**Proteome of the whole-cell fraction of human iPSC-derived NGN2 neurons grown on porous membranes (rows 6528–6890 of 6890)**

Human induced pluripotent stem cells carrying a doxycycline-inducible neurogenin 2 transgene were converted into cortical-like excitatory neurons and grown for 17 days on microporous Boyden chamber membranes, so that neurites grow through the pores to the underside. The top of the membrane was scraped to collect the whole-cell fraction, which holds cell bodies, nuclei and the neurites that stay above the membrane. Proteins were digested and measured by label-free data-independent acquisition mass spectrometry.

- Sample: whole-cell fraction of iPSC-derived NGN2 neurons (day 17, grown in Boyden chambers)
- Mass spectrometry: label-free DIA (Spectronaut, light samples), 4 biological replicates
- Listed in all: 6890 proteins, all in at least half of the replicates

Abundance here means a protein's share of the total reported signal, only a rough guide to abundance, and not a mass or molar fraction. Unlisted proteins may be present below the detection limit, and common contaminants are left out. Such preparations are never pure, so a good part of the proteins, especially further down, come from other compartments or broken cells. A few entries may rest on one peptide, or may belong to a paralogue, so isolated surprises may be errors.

6528. ZMYM1 | 3.4 ppm
6529. MOCS1 | 3.4 ppm
6530. PKLR | 3.4 ppm
6531. SPART | 3.4 ppm
6532. DDX59 | 3.4 ppm
6533. SEMA3E | 3.4 ppm
6534. RAD54L2 | 3.4 ppm
6535. CHRNB3 | 3.4 ppm
6536. ZNHIT2 | 3.4 ppm
6537. CTU2 | 3.4 ppm
6538. CHPF | 3.4 ppm
6539. MTMR12 | 3.3 ppm
6540. MVB12A | 3.3 ppm
6541. TSPAN15 | 3.3 ppm
6542. PEMT | 3.3 ppm
6543. SPDL1 | 3.3 ppm
6544. ENOX1 | 3.3 ppm
6545. SPOUT1 | 3.3 ppm
6546. MRNIP | 3.3 ppm
6547. NYAP1 | 3.3 ppm
6548. INF2 | 3.3 ppm
6549. CYP46A1 | 3.2 ppm
6550. DTD2 | 3.2 ppm
6551. ALKBH1 | 3.2 ppm
6552. ARAF | 3.2 ppm
6553. MICU2 | 3.2 ppm
6554. MTUS2 | 3.2 ppm
6555. ARHGAP12 | 3.2 ppm
6556. CCNL1 | 3.2 ppm
6557. CCNYL1 | 3.2 ppm
6558. CPT1A | 3.1 ppm
6559. DEPTOR | 3.1 ppm
6560. TIMM9 | 3.1 ppm
6561. POLA2 | 3.1 ppm
6562. CLEC16A | 3.1 ppm
6563. TWSG1 | 3.1 ppm
6564. BSDC1 | 3.1 ppm
6565. C1GALT1 | 3.1 ppm
6566. PIH1D2 | 3.1 ppm
6567. FEM1B | 3.1 ppm
6568. NABP2 | 3.1 ppm
6569. EXT1 | 3 ppm
6570. CYP7B1 | 3 ppm
6571. POLR3E | 3 ppm
6572. H2BC1 | 3 ppm
6573. RBMXL1 | 3 ppm
6574. SGF29 | 3 ppm
6575. KLF16 | 3 ppm
6576. SPHK2 | 3 ppm
6577. KLHL11 | 3 ppm
6578. MGMT | 3 ppm
6579. TAF1C | 3 ppm
6580. SPRYD3 | 3 ppm
6581. KIF1C | 3 ppm
6582. AGO4 | 3 ppm
6583. GSE1 | 3 ppm
6584. CACNA1A | 3 ppm
6585. GBX2 | 2.9 ppm
6586. PPP1R3E | 2.9 ppm
6587. PODXL2 | 2.9 ppm
6588. SZRD1 | 2.9 ppm
6589. GFRA2 | 2.9 ppm
6590. WDFY2 | 2.9 ppm
6591. SLC4A3 | 2.9 ppm
6592. COX11 | 2.9 ppm
6593. DGCR2 | 2.9 ppm
6594. S100A9 | 2.9 ppm
6595. ANGEL2 | 2.8 ppm
6596. HMOX1 | 2.8 ppm
6597. MGA | 2.8 ppm
6598. PHC3 | 2.8 ppm
6599. BECN1 | 2.8 ppm
6600. POP5 | 2.8 ppm
6601. CRTAC1 | 2.8 ppm
6602. MAPKAPK2 | 2.8 ppm
6603. TUBGCP5 | 2.8 ppm
6604. GPX7 | 2.7 ppm
6605. N4BP2 | 2.7 ppm
6606. POLR2D | 2.7 ppm
6607. RNF41 | 2.7 ppm
6608. NADSYN1 | 2.7 ppm
6609. FBXO32 | 2.7 ppm
6610. PLXNC1 | 2.7 ppm
6611. MASTL | 2.7 ppm
6612. PCDH17 | 2.7 ppm
6613. ELP5 | 2.7 ppm
6614. CCDC90B | 2.7 ppm
6615. GLI2 | 2.7 ppm
6616. YOD1 | 2.6 ppm
6617. ZHX2 | 2.6 ppm
6618. SVOP | 2.6 ppm
6619. PAN3 | 2.6 ppm
6620. HPS5 | 2.6 ppm
6621. IGSF9B | 2.6 ppm
6622. FNDC3B | 2.6 ppm
6623. BUD23 | 2.6 ppm
6624. DENND11 | 2.6 ppm
6625. CLK3 | 2.6 ppm
6626. MTMR10 | 2.5 ppm
6627. TK1 | 2.5 ppm
6628. PPCDC | 2.5 ppm
6629. BBS2 | 2.5 ppm
6630. SEMA6A | 2.5 ppm
6631. LRP2 | 2.5 ppm
6632. NSL1 | 2.5 ppm
6633. SFXN2 | 2.5 ppm
6634. POM121 | 2.5 ppm
6635. MDGA2 | 2.5 ppm
6636. MCEE | 2.5 ppm
6637. GDPD5 | 2.5 ppm
6638. BORCS6 | 2.4 ppm
6639. USP27X | 2.4 ppm
6640. ZFYVE9 | 2.4 ppm
6641. SNX11 | 2.4 ppm
6642. UBXN2A | 2.4 ppm
6643. SLC35A2 | 2.4 ppm
6644. UQCR11 | 2.4 ppm
6645. TMEM121B | 2.4 ppm
6646. WBP4 | 2.4 ppm
6647. NRBF2 | 2.3 ppm
6648. BRMS1 | 2.3 ppm
6649. TMEM53 | 2.3 ppm
6650. LRRC14 | 2.3 ppm
6651. SPC25 | 2.3 ppm
6652. WDR83 | 2.3 ppm
6653. SNAPIN | 2.3 ppm
6654. FADS3 | 2.3 ppm
6655. NDFIP1 | 2.3 ppm
6656. UBL7 | 2.3 ppm
6657. DYNC2I1 | 2.3 ppm
6658. IFT46 | 2.3 ppm
6659. SH3D19 | 2.3 ppm
6660. TRIM22 | 2.3 ppm
6661. WDR4 | 2.3 ppm
6662. DOCK9 | 2.2 ppm
6663. TWNK | 2.2 ppm
6664. PRDM2 | 2.2 ppm
6665. CCNT2 | 2.2 ppm
6666. ISCU | 2.2 ppm
6667. BCL10 | 2.2 ppm
6668. TRIM9 | 2.2 ppm
6669. IFT81 | 2.2 ppm
6670. TRAK1 | 2.2 ppm
6671. SLC36A4 | 2.2 ppm
6672. CDCA7L | 2.2 ppm
6673. CDH3 | 2.2 ppm
6674. SLC30A6 | 2.1 ppm
6675. TMEM263 | 2.1 ppm
6676. OSCP1 | 2.1 ppm
6677. MECOM | 2.1 ppm
6678. AMMECR1L | 2.1 ppm
6679. MPDZ | 2.1 ppm
6680. GABARAPL1 | 2.1 ppm
6681. BRINP3 | 2.1 ppm
6682. NEB | 2.1 ppm
6683. C1orf122 | 2.1 ppm
6684. TATDN3 | 2 ppm
6685. CEP68 | 2 ppm
6686. CHTF18 | 2 ppm
6687. NCAPG2 | 2 ppm
6688. RBX1 | 2 ppm
6689. PTP4A3 | 2 ppm
6690. RNASET2 | 2 ppm
6691. ANKRD11 | 1.9 ppm
6692. VPS37A | 1.9 ppm
6693. BRK1 | 1.9 ppm
6694. DYNLT3 | 1.9 ppm
6695. SECISBP2L | 1.9 ppm
6696. TMSB4X | 1.9 ppm
6697. FOXK2 | 1.9 ppm
6698. TRIM59 | 1.9 ppm
6699. MFSD14A | 1.9 ppm
6700. SULF2 | 1.9 ppm
6701. PPP2R2C | 1.9 ppm
6702. CCDC12 | 1.9 ppm
6703. DACH2 | 1.8 ppm
6704. ESRRA | 1.8 ppm
6705. REXO4 | 1.8 ppm
6706. RFX5 | 1.8 ppm
6707. GAB2 | 1.8 ppm
6708. SMIM12 | 1.8 ppm
6709. SNRK | 1.8 ppm
6710. PLEKHA3 | 1.8 ppm
6711. PIEZO1 | 1.8 ppm
6712. NBR1 | 1.8 ppm
6713. ACSS3 | 1.8 ppm
6714. ZNF581 | 1.8 ppm
6715. WWOX | 1.8 ppm
6716. DMGDH | 1.7 ppm
6717. DENND1A | 1.7 ppm
6718. RYR2 | 1.7 ppm
6719. PJA1 | 1.7 ppm
6720. DOC2B | 1.7 ppm
6721. SORCS3 | 1.7 ppm
6722. RNF150 | 1.7 ppm
6723. ELOVL2 | 1.7 ppm
6724. AP5Z1 | 1.6 ppm
6725. KHNYN | 1.6 ppm
6726. TLE5 | 1.6 ppm
6727. HERPUD2 | 1.6 ppm
6728. THAP12 | 1.6 ppm
6729. SPIN2A/SPIN2B | 1.6 ppm
6730. STRADA | 1.6 ppm
6731. TADA2B | 1.6 ppm
6732. EDRF1 | 1.6 ppm
6733. GPRC5C | 1.6 ppm
6734. TEFM | 1.6 ppm
6735. ANTXR1 | 1.5 ppm
6736. DPH6 | 1.5 ppm
6737. FAIM | 1.5 ppm
6738. NUF2 | 1.5 ppm
6739. RIMBP2 | 1.5 ppm
6740. ERO1B | 1.5 ppm
6741. MYT1 | 1.5 ppm
6742. CUX1 | 1.4 ppm
6743. RNF141 | 1.4 ppm
6744. NSMAF | 1.4 ppm
6745. TOP3A | 1.4 ppm
6746. HPCAL4 | 1.4 ppm
6747. RHOG | 1.4 ppm
6748. CAB39L | 1.4 ppm
6749. FAM3A | 1.4 ppm
6750. PPP1R12B | 1.4 ppm
6751. CHST14 | 1.4 ppm
6752. GEMIN6 | 1.4 ppm
6753. TCTN3 | 1.3 ppm
6754. ZC3HAV1L | 1.3 ppm
6755. PLEKHH3 | 1.3 ppm
6756. CTSL | 1.3 ppm
6757. CA2 | 1.3 ppm
6758. CELSR1 | 1.3 ppm
6759. FBLN1 | 1.3 ppm
6760. SPTBN4 | 1.3 ppm
6761. NUS1 | 1.3 ppm
6762. DUS2 | 1.3 ppm
6763. AFG1L | 1.2 ppm
6764. NCAPD3 | 1.2 ppm
6765. CPTP | 1.2 ppm
6766. PEAK1 | 1.2 ppm
6767. FIZ1 | 1.2 ppm
6768. STAT6 | 1.2 ppm
6769. ZNF358 | 1.2 ppm
6770. PHACTR2 | 1.2 ppm
6771. BLOC1S6 | 1.2 ppm
6772. CDK18 | 1.2 ppm
6773. IQGAP3 | 1.1 ppm
6774. NFKBIL1 | 1.1 ppm
6775. FGFR1 | 1.1 ppm
6776. LIMCH1 | 1.1 ppm
6777. POGLUT3 | 1.1 ppm
6778. CASC3 | 1.1 ppm
6779. FZD8 | 1.1 ppm
6780. PLTP | 1.1 ppm
6781. SPOP | 1.1 ppm
6782. NDC80 | 1.1 ppm
6783. NEUROG2 | 1 ppm
6784. DXO | 1 ppm
6785. ICA1L | 0.99 ppm
6786. PAMR1 | 0.99 ppm
6787. AMOTL2 | 0.99 ppm
6788. PPP2R1B | 0.98 ppm
6789. LY6H | 0.96 ppm
6790. KDELR2 | 0.96 ppm
6791. COL26A1 | 0.95 ppm
6792. CASKIN2 | 0.94 ppm
6793. PLEKHO2 | 0.94 ppm
6794. TBC1D1 | 0.94 ppm
6795. STARD3 | 0.93 ppm
6796. DSN1 | 0.93 ppm
6797. FKRP | 0.91 ppm
6798. GNL3L | 0.9 ppm
6799. TRABD | 0.9 ppm
6800. ARHGAP44 | 0.89 ppm
6801. CHM | 0.87 ppm
6802. EPC2 | 0.87 ppm
6803. RNF145 | 0.86 ppm
6804. CD55 | 0.85 ppm
6805. CCDC186 | 0.85 ppm
6806. FXN | 0.85 ppm
6807. TRMU | 0.84 ppm
6808. FAM13C | 0.83 ppm
6809. RAB36 | 0.83 ppm
6810. CEP250 | 0.81 ppm
6811. SMYD4 | 0.8 ppm
6812. PLXDC2 | 0.79 ppm
6813. HOOK2 | 0.78 ppm
6814. ERCC5 | 0.77 ppm
6815. SLC16A2 | 0.77 ppm
6816. SDF2L1 | 0.77 ppm
6817. PAGR1 | 0.76 ppm
6818. STEEP1 | 0.76 ppm
6819. RYBP | 0.75 ppm
6820. ELP4 | 0.74 ppm
6821. MAX | 0.71 ppm
6822. CEP78 | 0.7 ppm
6823. ZNF710 | 0.69 ppm
6824. FGD5 | 0.68 ppm
6825. GATC | 0.67 ppm
6826. KCNAB2 | 0.65 ppm
6827. LRRC49 | 0.64 ppm
6828. BID | 0.62 ppm
6829. TBX15 | 0.59 ppm
6830. ARMC5 | 0.58 ppm
6831. SSH1 | 0.56 ppm
6832. ZNF592 | 0.53 ppm
6833. TSPAN14 | 0.52 ppm
6834. KCNH2 | 0.52 ppm
6835. ARHGEF10 | 0.52 ppm
6836. ATAD5 | 0.51 ppm
6837. NOMO1 | 0.51 ppm
6838. CAPG | 0.49 ppm
6839. PLCH2 | 0.47 ppm
6840. NAF1 | 0.45 ppm
6841. LPIN1 | 0.38 ppm
6842. RRP36 | 0.37 ppm
6843. REXO1 | 0.36 ppm
6844. HAUS8 | 0.36 ppm
6845. MOB3B | 0.35 ppm
6846. KIF13B | 0.28 ppm
6847. BPIFB1 | 0.28 ppm
6848. BTK | 0.27 ppm
6849. HOMEZ | 0.24 ppm
6850. RNF113A | 0.23 ppm
6851. UNC80 | 0.2 ppm
6852. SPATA33 | 0.2 ppm
6853. OTUD7B | 0.19 ppm
6854. SEC62 | 0.18 ppm
6855. TEX264 | 0.16 ppm
6856. FBLIM1 | 0.15 ppm
6857. ACTL8 | 0.13 ppm
6858. BOD1 | 0.11 ppm
6859. VWA5B2 | 0.096 ppm
6860. MRPL32 | 0.066 ppm
6861. ATP5IF1 | 0.025 ppm
6862. M6PR | 0.016 ppm
6863. SULT1A3/SULT1A4/SULT1A1 | 0.011 ppm
6864. SLC9A9 | 0.0083 ppm
6865. MARCKSL1 | 0.0076 ppm
6866. GMNN | 0.0074 ppm
6867. TMED3 | 0.0067 ppm
6868. MARF1 | 0.0061 ppm
6869. SAMD8 | 0.0056 ppm
6870. KANK2 | 0.0044 ppm
6871. KIAA1210 | 0.0042 ppm
6872. CDK11A | 0.0041 ppm
6873. EFNA3 | 0.0039 ppm
6874. CENPU | 0.0038 ppm
6875. SZT2 | 0.0037 ppm
6876. KMT2B | 0.0037 ppm
6877. DRC3 | 0.0036 ppm
6878. APAF1 | 0.0031 ppm
6879. NUP42 | 0.003 ppm
6880. NIM1K | 0.0022 ppm
6881. TMEM9 | 0.002 ppm
6882. MFSD3 | 0.0016 ppm
6883. GNAT2 | 0.0016 ppm
6884. JMJD1C | 0.0012 ppm
6885. CRIM1 | 0.0011 ppm
6886. ASAP3 | 0.0011 ppm
6887. NUDT15 | 0.000092 ppm
6888. PLEKHG3 | 0.000016 ppm
6889. GRN | 0.000011 ppm
6890. TTF1 | 0.0000075 ppm